== Toxoplasma gondii TGGT1_257510 – CDP-alcohol phosphatidyltransferase superfamily protein ==

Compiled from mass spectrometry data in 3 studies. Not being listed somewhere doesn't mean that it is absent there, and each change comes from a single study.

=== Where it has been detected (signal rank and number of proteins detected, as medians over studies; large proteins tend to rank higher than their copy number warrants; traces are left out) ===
tachyzoites: #2800 of 4800 (2 studies)

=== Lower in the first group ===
iron depletion (deferoxamine) vs control — Toxoplasma gondii GT1 tachyzoites purified from infected human foreskin fibroblast cultures — 1.6x (n=3)
1% oxygen vs 21% oxygen, in parasites with wild-type TgPRO — Toxoplasma gondii tachyzoites (RH dKU80 background) complemented with TgPRO, grown in human fibroblasts and isolated — 1.8x (n=3)